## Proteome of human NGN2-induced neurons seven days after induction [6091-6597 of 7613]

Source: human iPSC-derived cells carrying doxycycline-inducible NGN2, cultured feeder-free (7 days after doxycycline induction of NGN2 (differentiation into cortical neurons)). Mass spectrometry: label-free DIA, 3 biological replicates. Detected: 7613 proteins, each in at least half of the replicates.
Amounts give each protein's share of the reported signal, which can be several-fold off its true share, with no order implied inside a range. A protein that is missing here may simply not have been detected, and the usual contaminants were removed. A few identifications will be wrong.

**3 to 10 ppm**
ABCA2 ATP-binding cassette sub-family A member 2
ABCC10 ATP-binding cassette sub-family C member 10
ABHD17B Alpha/beta hydrolase domain-containing protein 17B
ABHD5 1-acylglycerol-3-phosphate O-acyltransferase ABHD5
ABL1 Tyrosine-protein kinase ABL1
ABLIM2 Actin-binding LIM protein 2
ABTB2 Ankyrin repeat and BTB/POZ domain-containing protein 2
ACSL6 Long-chain-fatty-acid--CoA ligase 6
ACTR5 Actin-related protein 5
ACVR2B Activin receptor type-2B
ADAM22 Disintegrin and metalloproteinase domain-containing protein 22
ADAMTS5 A disintegrin and metalloproteinase with thrombospondin motifs 5
ADCK1 AarF domain-containing protein kinase 1
AHNAK Neuroblast differentiation-associated protein AHNAK
ALG3 Dol-P-Man:Man(5)GlcNAc(2)-PP-Dol alpha-1,3-mannosyltransferase
ALKBH1 Nucleic acid dioxygenase ALKBH1
ALKBH6 Probable RNA/DNA demethylase ALKBH6
ANAPC16 Anaphase-promoting complex subunit 16
ANKIB1 Ankyrin repeat and IBR domain-containing protein 1
ANKRD54 Ankyrin repeat domain-containing protein 54
AP5B1 AP-5 complex subunit beta-1
AP5S1 AP-5 complex subunit sigma-1
APIP Methylthioribulose-1-phosphate dehydratase
AREL1 Apoptosis-resistant E3 ubiquitin protein ligase 1
ARFRP1 ADP-ribosylation factor-related protein 1
ARHGAP18 Rho GTPase-activating protein 18
ARHGAP23 Rho GTPase-activating protein 23
ARHGAP28 Rho GTPase-activating protein 28
ARHGAP33 Rho GTPase-activating protein 33
ARHGAP39 Rho GTPase-activating protein 39
ARHGAP4 Rho GTPase-activating protein 4
ARHGEF6 Rho guanine nucleotide exchange factor 6
ARK2N Protein ARK2N
ARRDC1 Arrestin domain-containing protein 1
ASB6 Ankyrin repeat and SOCS box protein 6
ASPHD1 Aspartate beta-hydroxylase domain-containing protein 1
ATP2B2 Plasma membrane calcium-transporting ATPase 2
ATP8A2 Phospholipid-transporting ATPase IB
ATR Serine/threonine-protein kinase ATR
B2M Beta-2-microglobulin
B4GALNT1 Beta-1,4 N-acetylgalactosaminyltransferase 1
BAK1 Bcl-2 homologous antagonist/killer
BAP1 Ubiquitin carboxyl-terminal hydrolase BAP1
BBS2 BBSome complex member BBS2
BCAR3 Breast cancer anti-estrogen resistance protein 3
BCL10 B-cell lymphoma/leukemia 10
BCL2L11 Bcl-2-like protein 11
BCL2L2 Bcl-2-like protein 2
BCL9 B-cell CLL/lymphoma 9 protein
BDNF Neurotrophic factor BDNF precursor form
BET1 BET1 homolog
BIRC2 Baculoviral IAP repeat-containing protein 2
BLOC1S3 Biogenesis of lysosome-related organelles complex 1 subunit 3
BLOC1S6 Biogenesis of lysosome-related organelles complex 1 subunit 6
BLTP1 Bridge-like lipid transfer protein family member 1
BNIP3L BCL2/adenovirus E1B 19 kDa protein-interacting protein 3-like
BRD9 Bromodomain-containing protein 9
BRF1 Transcription factor IIIB 90 kDa subunit
C18orf21 UPF0711 protein C18orf21
C2orf76 UPF0538 protein C2orf76
CABIN1 Calcineurin-binding protein cabin-1
CABLES2 CDK5 and ABL1 enzyme substrate 2
CACNA1H Voltage-dependent T-type calcium channel subunit alpha-1H
CAMKK1 Calcium/calmodulin-dependent protein kinase kinase 1
CARNMT1 Carnosine N-methyltransferase
CASP6 Caspase-6
CCDC117 Coiled-coil domain-containing protein 117
CCDC59 Thyroid transcription factor 1-associated protein 26
CCDC71 Coiled-coil domain-containing protein 71
CCDC71L Coiled-coil domain-containing protein 71L
CCDC92 Coiled-coil domain-containing protein 92
CCM2 Cerebral cavernous malformations 2 protein
CCNH Cyclin-H
CCP110 Centriolar coiled-coil protein of 110 kDa
CD2BP2 CD2 antigen cytoplasmic tail-binding protein 2
CDK7 Cyclin-dependent kinase 7
CDKN1B Cyclin-dependent kinase inhibitor 1B
CDS1 Phosphatidate cytidylyltransferase 1
CELF6 CUGBP Elav-like family member 6
CEP170B Centrosomal protein of 170 kDa protein B
CHN2 Beta-chimaerin
CHPF2 Chondroitin sulfate glucuronyltransferase
CHRNA3 Neuronal acetylcholine receptor subunit alpha-3
CHST11 Carbohydrate sulfotransferase 11
CHSY1 Chondroitin sulfate synthase 1
CLK1 Dual specificity protein kinase CLK1
CLK2 Dual specificity protein kinase CLK2
CLNS1A Methylosome subunit pICln
CLVS2 Clavesin-2
CMC1 COX assembly mitochondrial protein homolog
CNTNAP3B/CNTNAP3 Contactin-associated protein-like 3B
CNTNAP4 Contactin-associated protein-like 4
COCH Cochlin
COP1 E3 ubiquitin-protein ligase COP1
CPNE2 Copine-2
CREBBP CREB-binding protein
CRELD2 Protein disulfide isomerase CRELD2
CTBS Di-N-acetylchitobiase
CWC25 Pre-mRNA-splicing factor CWC25 homolog
CWC27 Spliceosome-associated protein CWC27 homolog
CYP20A1 Cytochrome P450 20A1
D2HGDH D-2-hydroxyglutarate dehydrogenase, mitochondrial
DAXX Death domain-associated protein 6
DCAF15 DDB1- and CUL4-associated factor 15
DCTPP1 dCTP pyrophosphatase 1
DDRGK1 DDRGK domain-containing protein 1
DERPC Decreased expression in renal and prostate cancer protein
DES Desmin
DGAT1 Diacylglycerol O-acyltransferase 1
DGKE Diacylglycerol kinase epsilon
DHPS Deoxyhypusine synthase
DMAC1 Distal membrane-arm assembly complex protein 1
DNAL1 Dynein axonemal light chain 1
DNMBP Dynamin-binding protein
DPP10 Inactive dipeptidyl peptidase 10
DPP8 Dipeptidyl peptidase 8
DPY19L1 Protein C-mannosyl-transferase DPY19L1
DSP Desmoplakin
DUSP11 RNA/RNP complex-1-interacting phosphatase
DYNLT3 Dynein light chain Tctex-type 3
EAF1 ELL-associated factor 1
EAPP E2F-associated phosphoprotein
ECE1 Endothelin-converting enzyme 1
EEF1AKMT2 EEF1A lysine methyltransferase 2
EFNB2 Ephrin-B2
EIF2D Eukaryotic translation initiation factor 2D
EIF5A2 Eukaryotic translation initiation factor 5A-2
ELP6 Elongator complex protein 6
EPC1 Enhancer of polycomb homolog 1
EPC2 Enhancer of polycomb homolog 2
EPHA3 Ephrin type-A receptor 3
ERBB2 Receptor tyrosine-protein kinase erbB-2
ERCC5 DNA excision repair protein ERCC-5
ETV6 Transcription factor ETV6
FAAH Fatty-acid amide hydrolase 1
FAM110B Protein FAM110B
FAM174A Membrane protein FAM174A
FAM234B Protein FAM234B
FBXL12 F-box/LRR-repeat protein 12
FBXL2 F-box/LRR-repeat protein 2
FBXL4 F-box/LRR-repeat protein 4
FBXO42 F-box only protein 42
FBXO9 F-box only protein 9
FCHO2 F-BAR domain only protein 2
FKBPL FK506-binding protein-like
FLRT2 Leucine-rich repeat transmembrane protein FLRT2
FNBP4 Formin-binding protein 4
FNDC3B Fibronectin type III domain-containing protein 3B
FZD3 Frizzled-3
GAB2 GRB2-associated-binding protein 2
GABRA3 Gamma-aminobutyric acid receptor subunit alpha-3
GARRE1 Granule associated Rac and RHOG effector protein 1
GDPGP1 GDP-D-glucose phosphorylase 1
GLTP Glycolipid transfer protein
GNA12 Guanine nucleotide-binding protein subunit alpha-12
GNB5 Guanine nucleotide-binding protein subunit beta-5
GNPNAT1 Glucosamine 6-phosphate N-acetyltransferase
GNPTG N-acetylglucosamine-1-phosphotransferase subunit gamma
GOLPH3L Golgi phosphoprotein 3-like
GON7 EKC/KEOPS complex subunit GON7
GPALPP1 GPALPP motifs-containing protein 1
GPATCH11 G patch domain-containing protein 11
GPATCH4 G patch domain-containing protein 4
GPN1 GPN-loop GTPase 1
GPN3 GPN-loop GTPase 3
GRIK3 Glutamate receptor ionotropic, kainate 3
GSTM4 Glutathione S-transferase Mu 4
GUCY1B1 Guanylate cyclase soluble subunit beta-1
H2AC4/H2AC25/H2AC6 Histone H2A type 1-B/E
H6PD GDH/6PGL endoplasmic bifunctional protein
HABP4 Intracellular hyaluronan-binding protein 4
HAUS8 HAUS augmin-like complex subunit 8
HCN3 Potassium/sodium hyperpolarization-activated cyclic nucleotide-gated channel 3
HDAC4 Histone deacetylase 4
HDDC3 Guanosine-3',5'-bis(diphosphate) 3'-pyrophosphohydrolase MESH1
HEATR5A HEAT repeat-containing protein 5A
HEG1 Protein HEG homolog 1
HEMK2 Methyltransferase HEMK2
HID1 Protein HID1
HMG20A High mobility group protein 20A
HOMEZ Homeobox and leucine zipper protein Homez
HVCN1 Voltage-gated hydrogen channel 1
IFT122 Intraflagellar transport protein 122 homolog
IFT172 Intraflagellar transport protein 172 homolog
IFT46 Intraflagellar transport protein 46 homolog
IFT52 Intraflagellar transport protein 52 homolog
IFT74 Intraflagellar transport protein 74 homolog
IGFBP2 Insulin-like growth factor-binding protein 2
IGSF9B Protein turtle homolog B
ING1 Inhibitor of growth protein 1
INIP SOSS complex subunit C
INO80 Chromatin-remodeling ATPase INO80
INPP5E Phosphatidylinositol polyphosphate 5-phosphatase type IV
INSR Insulin receptor
IQCB1 IQ calmodulin-binding motif-containing protein 1
IRS1 Insulin receptor substrate 1
ISCA1 Iron-sulfur cluster assembly 1 homolog, mitochondrial
ITGA1 Integrin alpha-1
ITPRIP Inositol 1,4,5-trisphosphate receptor-interacting protein
JAK1 Tyrosine-protein kinase JAK1
JAKMIP2 Janus kinase and microtubule-interacting protein 2
JUND Transcription factor JunD
KANSL3 KAT8 regulatory NSL complex subunit 3
KAT6A Histone acetyltransferase KAT6A
KBTBD7 Kelch repeat and BTB domain-containing protein 7
KCTD5 BTB/POZ domain-containing protein KCTD5
KDM1B Lysine-specific histone demethylase 2
KDM2B Lysine-specific demethylase 2B
KIAA1191 Putative monooxygenase p33MONOX
KIAA1671 Uncharacterized protein KIAA1671
KIF13B Kinesin-like protein KIF13B
KIT Mast/stem cell growth factor receptor Kit
KLHDC3 Kelch domain-containing protein 3
KLHL25 Kelch-like protein 25
KLHL7 Kelch-like protein 7
KNOP1 Lysine-rich nucleolar protein 1
KRIT1 Krev interaction trapped protein 1
L3MBTL3 Lethal(3)malignant brain tumor-like protein 3
LAGE3 EKC/KEOPS complex subunit LAGE3
LAMTOR5 Ragulator complex protein LAMTOR5
LCMT2 tRNA wybutosine-synthesizing protein 4
LIN7B Protein lin-7 homolog B
LIPT2 Octanoyl-[acyl-carrier-protein]:protein N-octanoyltransferase LIPT2, mitochondrial
LMF1 Lipase maturation factor 1
LONRF2 LON peptidase N-terminal domain and RING finger protein 2
LPCAT2 Lysophosphatidylcholine acyltransferase 2
LRIF1 Ligand-dependent nuclear receptor-interacting factor 1
LRRTM4 Leucine-rich repeat transmembrane neuronal protein 4
MAFG Transcription factor MafG
MAN2A2 Alpha-mannosidase 2x
MAN2C1 Alpha-mannosidase 2C1
MANEA Glycoprotein endo-alpha-1,2-mannosidase
MAOA Amine oxidase [flavin-containing] A
MAPKAP1 Target of rapamycin complex 2 subunit MAPKAP1
MAPKAPK5 MAP kinase-activated protein kinase 5
MARCHF6 E3 ubiquitin-protein ligase MARCHF6
MARK4 MAP/microtubule affinity-regulating kinase 4
MCAM Cell surface glycoprotein MUC18
MED25 Mediator of RNA polymerase II transcription subunit 25
MED7 Mediator of RNA polymerase II transcription subunit 7
MED9 Mediator of RNA polymerase II transcription subunit 9
MEF2D Myocyte-specific enhancer factor 2D
METTL2A tRNA N(3)-cytidine methyltransferase METTL2A
MFHAS1 Malignant fibrous histiocytoma-amplified sequence 1
MIB2 E3 ubiquitin-protein ligase MIB2
MIGA2 Mitoguardin 2
MLLT11 Protein AF1q
MMP24 Matrix metalloproteinase-24
MOCS1 Molybdenum cofactor biosynthesis protein 1
MPC1 Mitochondrial pyruvate carrier 1
MRPL42 Large ribosomal subunit protein mL42
MSANTD4 Myb/SANT-like DNA-binding domain-containing protein 4
MT-CO3 Cytochrome c oxidase subunit 3
MTARC2 Mitochondrial amidoxime reducing component 2
MTERF4 Transcription termination factor 4, mitochondrial
MTNAP1 Mitochondrial nucleoid-associated protein 1
MUL1 Mitochondrial ubiquitin ligase activator of NFKB 1
MYO19 Unconventional myosin-XIX
MYT1 Myelin transcription factor 1
N4BP2 NEDD4-binding protein 2
NABP2 SOSS complex subunit B1
NAF1 H/ACA ribonucleoprotein complex non-core subunit NAF1
NBR1 Next to BRCA1 gene 1 protein
NCAPG2 Condensin-2 complex subunit G2
NECAB2 N-terminal EF-hand calcium-binding protein 2
NECAP2 Adaptin ear-binding coat-associated protein 2
NECTIN1 Nectin-1
NEFH Neurofilament heavy polypeptide
NFKB1 Nuclear factor NF-kappa-B p105 subunit
NFKB2 Nuclear factor NF-kappa-B p100 subunit
NFKBIL1 NF-kappa-B inhibitor-like protein 1
NFRKB Nuclear factor related to kappa-B-binding protein
NKIRAS1 NF-kappa-B inhibitor-interacting Ras-like protein 1
NLGN1 Neuroligin-1
NMRAL1 NmrA-like family domain-containing protein 1
NOA1 Nitric oxide-associated protein 1
NOPCHAP1 NOP protein chaperone 1
NPEPL1 Probable aminopeptidase NPEPL1
NR2C2 Nuclear receptor subfamily 2 group C member 2
NRBF2 Nuclear receptor-binding factor 2
NRP1 Neuropilin-1
NSG2 Neuronal vesicle trafficking-associated protein 2
NSUN3 tRNA (cytosine(34)-C(5))-methyltransferase, mitochondrial
NTAN1 Protein N-terminal asparagine amidohydrolase
NUB1 NEDD8 ultimate buster 1
NUDT18 8-oxo-dGDP phosphatase NUDT18
NUDT19 Acyl-coenzyme A diphosphatase NUDT19
NUDT8 Mitochondrial coenzyme A diphosphatase NUDT8
NXT1 NTF2-related export protein 1
OBI1 ORC ubiquitin ligase 1
OGFOD3 2-oxoglutarate and iron-dependent oxygenase domain-containing protein 3
OGFRL1 Opioid growth factor receptor-like protein 1
OSCP1 Protein OSCP1
OXSM 3-oxoacyl-[acyl-carrier-protein] synthase, mitochondrial
PAPOLG Poly(A) polymerase gamma
PARP2 Poly [ADP-ribose] polymerase 2
PCDH17 Protocadherin-17
PCDHA10 Protocadherin alpha-10
PCYT1B Choline-phosphate cytidylyltransferase B
PDE2A cGMP-dependent 3',5'-cyclic phosphodiesterase
PEAK1 Inactive tyrosine-protein kinase PEAK1
PEX26 Peroxisome assembly protein 26
PGPEP1 Pyroglutamyl-peptidase 1
PHC1 Polyhomeotic-like protein 1
PHF10 PHD finger protein 10
PHF20L1 PHD finger protein 20-like protein 1
PHF21B PHD finger protein 21B
PHLDA1 Pleckstrin homology-like domain family A member 1
PIGH Phosphatidylinositol N-acetylglucosaminyltransferase subunit H
PIGN GPI ethanolamine phosphate transferase 1
PIGX GPI alpha-1,4-mannosyltransferase I, stabilizing subunit
PIK3CB Phosphatidylinositol 4,5-bisphosphate 3-kinase catalytic subunit beta isoform
PITPNM2 Membrane-associated phosphatidylinositol transfer protein 2
PJA2 E3 ubiquitin-protein ligase Praja-2
PLCH2 1-phosphatidylinositol 4,5-bisphosphate phosphodiesterase eta-2
PLEKHJ1 Pleckstrin homology domain-containing family J member 1
PLEKHM2 Pleckstrin homology domain-containing family M member 2
PLXDC2 Plexin domain-containing protein 2
PMS1 PMS1 protein homolog 1
PNMA2 Paraneoplastic antigen Ma2
PNMA8A Paraneoplastic antigen-like protein 8A
PODXL2 Podocalyxin-like protein 2
POLE3 DNA polymerase epsilon subunit 3
POLR3K DNA-directed RNA polymerase III subunit RPC10
PPP1R17 Protein phosphatase 1 regulatory subunit 17
PPP1R37 Protein phosphatase 1 regulatory subunit 37
PPP2R3B Serine/threonine-protein phosphatase 2A regulatory subunit B'' subunit beta
PRICKLE2 Prickle-like protein 2
PRIM1 DNA primase small subunit
PRKCD Protein kinase C delta type
PRKD3 Serine/threonine-protein kinase D3
PRKRIP1 PRKR-interacting protein 1
PTPRO Receptor-type tyrosine-protein phosphatase O
PUS3 tRNA pseudouridine(38/39) synthase
PUSL1 tRNA pseudouridine synthase-like 1
PWWP3A PWWP domain-containing DNA repair factor 3A
PXDN Peroxidasin homolog
PXYLP1 2-phosphoxylose phosphatase 1
PYCARD Apoptosis-associated speck-like protein containing a CARD
PYROXD1 Pyridine nucleotide-disulfide oxidoreductase domain-containing protein 1
QSER1 Glutamine and serine-rich protein 1
RAB33B Ras-related protein Rab-33B
RAB36 Ras-related protein Rab-36
RAB3IP Rab-3A-interacting protein
RAB40C Ras-related protein Rab-40C
RAB9B Ras-related protein Rab-9B
RABEPK Rab9 effector protein with kelch motifs
RAD9A Cell cycle checkpoint control protein RAD9A
RADIL Ras-associating and dilute domain-containing protein
RAP1GAP Rap1 GTPase-activating protein 1
RAPGEF6 Rap guanine nucleotide exchange factor 6
RASA4B Ras GTPase-activating protein 4B
RBM38 RNA-binding protein 38
RC3H1 Roquin-1
RC3H2 Roquin-2
RCOR3 REST corepressor 3
REXO1 RNA exonuclease 1 homolog
RHBDD2 Rhomboid domain-containing protein 2
RIC3 Protein RIC-3
RILPL1 RILP-like protein 1
RIPOR2 Rho family-interacting cell polarization regulator 2
RMC1 Regulator of MON1-CCZ1 complex
RNASEH1 Ribonuclease H1
RNASET2 Ribonuclease T2
RNF121 E3 ubiquitin ligase RNF121
RNF14 E3 ubiquitin-protein ligase RNF14
RNF34 E3 ubiquitin-protein ligase RNF34
RNF41 E3 ubiquitin-protein ligase NRDP1
RP9 Retinitis pigmentosa 9 protein
RRN3 RNA polymerase I-specific transcription initiation factor RRN3
RRP15 RRP15-like protein
RTKN Rhotekin
RUNDC3B RUN domain-containing protein 3B
RXRA Retinoic acid receptor RXR-alpha
SALL4 Sal-like protein 4
SAP30L Histone deacetylase complex subunit SAP30L
SATB2 DNA-binding protein SATB2
SBNO1 Protein strawberry notch homolog 1
SCD5 Stearoyl-CoA desaturase 5
SCN9A Sodium channel protein type 9 subunit alpha
SCRT2 Transcriptional repressor scratch 2
SCYL3 Protein-associating with the carboxyl-terminal domain of ezrin
SENP6 Sentrin-specific protease 6
SEPSECS O-phosphoseryl-tRNA(Sec) selenium transferase
SEZ6 Seizure protein 6 homolog
SGSM3 Small G protein signaling modulator 3
SH3D19 SH3 domain-containing protein 19
SH3KBP1 SH3 domain-containing kinase-binding protein 1
SIDT2 SID1 transmembrane family member 2
SIK3 Serine/threonine-protein kinase SIK3
SIKE1 Suppressor of IKBKE 1
SIPA1L3 Signal-induced proliferation-associated 1-like protein 3
SLAIN1 SLAIN motif-containing protein 1
SLC16A3 Monocarboxylate transporter 4
SLC22A23 Solute carrier family 22 member 23
SLC25A23 Mitochondrial adenyl nucleotide antiporter SLC25A23
SLC25A35 Solute carrier family 25 member 35
SLC25A36 Solute carrier family 25 member 36
SLC25A44 Solute carrier family 25 member 44
SLC27A2 Long-chain fatty acid transport protein 2
SLC35B3 Adenosine 3'-phospho 5'-phosphosulfate transporter 2
SLC35E1 Solute carrier family 35 member E1
SLC6A9 Sodium- and chloride-dependent glycine transporter 1
SLC9A7 Sodium/hydrogen exchanger 7
SMPD3 Sphingomyelin phosphodiesterase 3
SMPDL3B Acid sphingomyelinase-like phosphodiesterase 3b
SMYD2 N-lysine methyltransferase SMYD2
SNX11 Sorting nexin-11
SNX14 Sorting nexin-14
SNX16 Sorting nexin-16
SNX33 Sorting nexin-33
SNX7 Sorting nexin-7
SORCS1 VPS10 domain-containing receptor SorCS1
SPART Spartin
SPINDOC Spindlin interactor and repressor of chromatin-binding protein
SPOCK3 Testican-3
SPON2 Spondin-2
SPPL2A Signal peptide peptidase-like 2A
SPR Sepiapterin reductase
SREBF2 Sterol regulatory element-binding protein 2
ST8SIA3 Alpha-N-acetylneuraminate alpha-2,8-sialyltransferase ST8SIA3
STBD1 Starch-binding domain-containing protein 1
STEAP3 Metalloreductase STEAP3
STEEP1 STING ER exit protein
STOX2 Storkhead-box protein 2
SYNGAP1 Ras/Rap GTPase-activating protein SynGAP
TAB3 TGF-beta-activated kinase 1 and MAP3K7-binding protein 3
TADA2B Transcriptional adapter 2-beta
TAF1 Transcription initiation factor TFIID subunit 1
TAF1B TATA box-binding protein-associated factor RNA polymerase I subunit B
TAF4 Transcription initiation factor TFIID subunit 4
TAF9B Transcription initiation factor TFIID subunit 9B
TANGO6 Transport and Golgi organization protein 6 homolog
TBC1D10A TBC1 domain family member 10A
TBC1D22B TBC1 domain family member 22B
TBC1D2B TBC1 domain family member 2B
TCTN3 Tectonic-3
TDRD3 Tudor domain-containing protein 3
TEFM Transcription elongation factor, mitochondrial
TGS1 Trimethylguanosine synthase
THBS2 Thrombospondin-2
THBS3 Thrombospondin-3
THBS4 Thrombospondin-4
TMCC3 Transmembrane and coiled-coil domain protein 3
TMEM121B Transmembrane protein 121B
TMEM143 Transmembrane protein 143
TMEM164 Transmembrane protein 164
TMEM168 Transmembrane protein 168
TMEM186 Transmembrane protein 186
TMEM39B Transmembrane protein 39B
TMEM41A Transmembrane protein 41A
TNIP1 TNFAIP3-interacting protein 1
TRAF3 TNF receptor-associated factor 3
TRIM9 E3 ubiquitin-protein ligase TRIM9
TRMU Mitochondrial tRNA-specific 2-thiouridylase 1
TRUB2 Pseudouridylate synthase TRUB2, mitochondrial
TTBK2 Tau-tubulin kinase 2
TTC21B Tetratricopeptide repeat protein 21B
TTLL7 Tubulin polyglutamylase TTLL7
TXNDC16 Thioredoxin domain-containing protein 16
UAP1 UDP-N-acetylhexosamine pyrophosphorylase
UBAP2 Ubiquitin-associated protein 2
UBE2T Ubiquitin-conjugating enzyme E2 T
UEVLD Ubiquitin-conjugating enzyme E2 variant 3
ULK1 Serine/threonine-protein kinase ULK1
UQCC4 Ubiquinol-cytochrome c reductase complex assembly factor 4
USF2 Upstream stimulatory factor 2
USP13 Ubiquitin carboxyl-terminal hydrolase 13
UST Uronyl 2-sulfotransferase
UTF1 Undifferentiated embryonic cell transcription factor 1
UVRAG UV radiation resistance-associated gene protein
UXS1 UDP-glucuronic acid decarboxylase 1
VAMP1 Vesicle-associated membrane protein 1
VAMP8 Vesicle-associated membrane protein 8
VASH2 Tubulinyl-Tyr carboxypeptidase 2
VLDLR Very low-density lipoprotein receptor
VPS37A Vacuolar protein sorting-associated protein 37A
VPS37C Vacuolar protein sorting-associated protein 37C
VPS54 Vacuolar protein sorting-associated protein 54
WDCP WD repeat and coiled-coil-containing protein
WDR25 WD repeat-containing protein 25
WDR45B WD repeat domain phosphoinositide-interacting protein 3
WHR1 Winged helix repair factor 1
XPA DNA repair protein complementing XP-A cells
YEATS2 YEATS domain-containing protein 2
ZBED5 Zinc finger BED domain-containing protein 5
ZBTB2 Zinc finger and BTB domain-containing protein 2
ZBTB33 Transcriptional regulator Kaiso
ZBTB9 Zinc finger and BTB domain-containing protein 9
ZDHHC21 Palmitoyltransferase ZDHHC21
ZEB1 Zinc finger E-box-binding homeobox 1
ZFAND6 AN1-type zinc finger protein 6
ZFC3H1 Zinc finger C3H1 domain-containing protein
ZFX Zinc finger X-chromosomal protein
ZFYVE16 Zinc finger FYVE domain-containing protein 16
ZFYVE26 Zinc finger FYVE domain-containing protein 26
ZNF277 Zinc finger protein 277
ZNF330 Zinc finger protein 330
ZNF358 Zinc finger protein 358
ZNF384 Zinc finger protein 384
ZNF48 Zinc finger protein 48
ZNF592 Zinc finger protein 592
ZNF771 Zinc finger protein 771
ZNF8 Zinc finger protein 8
ZNHIT2 Zinc finger HIT domain-containing protein 2
ZSCAN18 Zinc finger and SCAN domain-containing protein 18
ZWILCH Protein zwilch homolog